Protein content of cultured human cells carrying heteroplasmic mitochondrial DNA (1 to 277 of 8329)

These human cells carry a mixture of normal and mutant mitochondrial DNA (heteroplasmy). At high mutant loads this mixture impairs respiration. Because respiration is needed to make aspartate, the precursor of asparagine, such cells can come to depend on asparagine from the medium. This page pools cells grown with and without added asparagine to describe their overall protein make-up.

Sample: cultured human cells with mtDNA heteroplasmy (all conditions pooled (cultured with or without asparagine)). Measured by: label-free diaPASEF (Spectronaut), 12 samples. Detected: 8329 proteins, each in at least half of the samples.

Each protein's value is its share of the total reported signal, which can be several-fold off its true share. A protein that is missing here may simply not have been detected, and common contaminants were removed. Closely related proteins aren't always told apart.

VIM; 0.94%
H4C1; 0.83%
ACTB; 0.73%
TPM1; 0.73%
FLNA; 0.68%
ACTN1; 0.64%
H1-5; 0.59%
AHNAK; 0.45%
HNRNPK; 0.45%
HNRNPA2B1; 0.43%
HSPA5; 0.42%
ENO1; 0.42%
KRT8; 0.41%
H2BC12/H2BC4; 0.4%
RPS7; 0.33%
KRT18; 0.33%
HSP90B1; 0.33%
H2AC11/H2AC12/H2AC14/…; 0.32%
HNRNPA1; 0.31%
ANXA2; 0.31%
CTSD; 0.3%
HSPA8; 0.29%
MYL6; 0.29%
TUBA1B; 0.29%
LMNA; 0.28%
HNRNPC; 0.28%
GAPDH; 0.28%
PRDX3; 0.28%
PSAP; 0.27%
CALR; 0.27%
NCL; 0.26%
MYH9; 0.26%
H1-4; 0.26%
H3C1; 0.26%
P4HB; 0.26%
HSPA9; 0.25%
PKM; 0.25%
RPS8; 0.25%
TAGLN2; 0.25%
TUBB; 0.24%
RPS18; 0.24%
CALD1; 0.24%
HSP90AB1; 0.23%
TPM4; 0.23%
ACTN4; 0.23%
PDIA6; 0.23%
ANXA6; 0.22%
HNRNPU; 0.22%
SERPINH1; 0.22%
PFN1; 0.22%
CLTC; 0.22%
YWHAZ; 0.21%
ANXA1; 0.21%
RPS14; 0.21%
TAGLN; 0.21%
RPLP0; 0.21%
PDIA3; 0.21%
CAP1; 0.2%
ESYT1; 0.2%
ATP5F1A; 0.2%
RPS3; 0.2%
RPS27A; 0.2%
GANAB; 0.19%
RPL7A; 0.19%
SLC3A2; 0.19%
RPS13; 0.19%
YBX1; 0.19%
ALDOA; 0.19%
EEF1A1; 0.19%
SFPQ; 0.19%
NT5E; 0.18%
HNRNPD; 0.18%
SLC25A3; 0.18%
ATP5F1B; 0.18%
RPN2; 0.18%
RPL14; 0.18%
FN1; 0.18%
RPS9; 0.18%
RPL7; 0.18%
LDHA; 0.18%
RTN4; 0.17%
MYL12A; 0.17%
SPTAN1; 0.17%
PDLIM7; 0.17%
PLEC; 0.17%
VDAC1; 0.17%
EIF4A1; 0.17%
XRCC6; 0.16%
ITGA3; 0.16%
RPL4; 0.16%
LGALS1; 0.16%
RDX; 0.16%
VCP; 0.16%
ITGB1; 0.16%
ACTG1; 0.16%
C1QBP; 0.16%
BASP1; 0.16%
RPL13A; 0.15%
VCL; 0.15%
THBS1; 0.15%
SLC25A5; 0.15%
PCBP2; 0.15%
EEF2; 0.15%
IQGAP1; 0.15%
PGK1; 0.15%
CFL1; 0.14%
PPIA; 0.14%
TOMM22; 0.14%
HNRNPR; 0.14%
PHB1; 0.14%
RPN1; 0.14%
HNRNPH1; 0.14%
RPS16; 0.14%
YWHAE; 0.14%
CS; 0.14%
TPM3; 0.14%
HSPD1; 0.14%
RPL6; 0.13%
RPSA; 0.13%
TPM2; 0.13%
EZR; 0.13%
FLNB; 0.13%
RPLP2; 0.13%
TGFBI; 0.13%
TMPO; 0.13%
MDH2; 0.13%
RPL31; 0.13%
SLC25A4; 0.13%
RPL29; 0.13%
TRIM28; 0.12%
DHX9; 0.12%
BSG; 0.12%
RPL12; 0.12%
PODXL; 0.12%
CCT3; 0.12%
NPM1; 0.12%
DBN1; 0.12%
DDX3X; 0.12%
PRDX5; 0.12%
H1-10; 0.12%
ATP1A1; 0.12%
ATP2A2; 0.12%
PHB2; 0.12%
RPS12; 0.12%
RBMX; 0.12%
MSN; 0.11%
HNRNPM; 0.11%
CKAP4; 0.11%
SLC2A1; 0.11%
RPS28; 0.11%
RPL18A; 0.11%
RPS19; 0.11%
SLC7A5; 0.11%
ILF3; 0.11%
TKT; 0.11%
RAB7A; 0.11%
RPS10-NUDT3; 0.11%
CANX; 0.11%
COMT; 0.11%
ZYX; 0.11%
CALU; 0.11%
LDHB; 0.11%
HSPB1; 0.11%
CCT8; 0.11%
RPL11; 0.11%
HNRNPDL; 0.11%
RPS2; 0.1%
TRAP1; 0.1%
DDX5; 0.1%
HLA-C; 0.1%
RPL18; 0.1%
PCBP1; 0.1%
VDAC2; 0.1%
SET; 0.1%
RCN1; 0.1%
RAB10; 0.1%
PRKDC; 0.1%
SRSF1; 0.099%
PDIA4; 0.099%
K7ELL7 (Glucosidase 2 subunit beta); 0.098%
ATP5F1C; 0.097%
DDX39B; 0.096%
SPTBN1; 0.096%
HYOU1; 0.096%
RPL22; 0.096%
ITGA5; 0.095%
SSB; 0.095%
RPLP1; 0.095%
SLC25A6; 0.095%
CCT4; 0.095%
PGAM1; 0.094%
RPL30; 0.094%
ACTA2; 0.094%
HNRNPAB; 0.094%
SHMT2; 0.093%
NHERF1; 0.093%
PPP1CA; 0.093%
CALM1/CALM2/CALM3; 0.093%
YWHAQ; 0.092%
MAP4; 0.092%
DKFZp686M0619; 0.092%
CTNNA1; 0.09%
HADHA; 0.09%
SYNCRIP; 0.09%
RPS6; 0.09%
HSPA1A/HSPA1B; 0.09%
RPL23A; 0.089%
CAPZA1; 0.089%
NCEH1; 0.089%
PPIB; 0.089%
SERPINE1; 0.089%
PHGDH; 0.088%
LRPPRC; 0.087%
RACK1; 0.087%
RAN; 0.087%
USP17L3/USP17L5/USP17L15/…; 0.086%
RAB11B; 0.085%
B4DPR2 (cDNA FLJ50830, highly similar to Serum albumin); 0.085%
FLNC; 0.084%
GNAI2; 0.082%
STOML2; 0.082%
HK1; 0.081%
DEK; 0.081%
RAB2A; 0.081%
U2AF1; 0.081%
TUFM; 0.081%
CCDC80; 0.081%
ACADVL; 0.081%
RSL1D1; 0.081%
LMNB1; 0.08%
DDX17; 0.08%
ATL3; 0.08%
HLA-A; 0.079%
ATP1B3; 0.079%
PRMT1; 0.079%
XRCC5; 0.079%
BANF1; 0.079%
ARPC4; 0.078%
ATP2B4; 0.078%
PTBP1; 0.078%
VAPA; 0.077%
EPPK1; 0.077%
PALLD; 0.077%
SERBP1; 0.077%
TLN1; 0.076%
RPL15; 0.076%
GLS; 0.075%
RAB1A; 0.075%
HLA-B; 0.075%
TPI1; 0.074%
CORO1C; 0.074%
SNRPE; 0.074%
TAF15; 0.074%
ITGAV; 0.074%
RPS4X; 0.074%
RPS5; 0.073%
IMMT; 0.072%
PDLIM1; 0.072%
SNRPD3; 0.072%
RPL9; 0.072%
NONO; 0.072%
HDLBP; 0.072%
TMEM43; 0.071%
MYBBP1A; 0.071%
MTDH; 0.071%
TCP1; 0.07%
RPL3; 0.07%
RPL28; 0.069%
RPL10A; 0.069%
HNRNPA3; 0.069%
SEPTIN7; 0.069%
COLGALT1; 0.068%
CDH2; 0.068%
CAPZB; 0.068%
KPNB1; 0.068%
RRBP1; 0.068%
NAP1L1; 0.068%

The most abundant proteins are cytoskeletal: vimentin, cytoplasmic actin, tropomyosins, filamin-A and alpha-actinins. Core histones, hnRNPs and ER chaperones such as BiP, endoplasmin and calreticulin are also prominent. Keratins 8 and 18 sit alongside vimentin, a pairing common in carcinoma-derived and other epithelial-like cell lines. The values are each protein's share of the total protein signal, not absolute amounts. Because the material is pooled across both culture conditions, this list shows no effect of asparagine supply.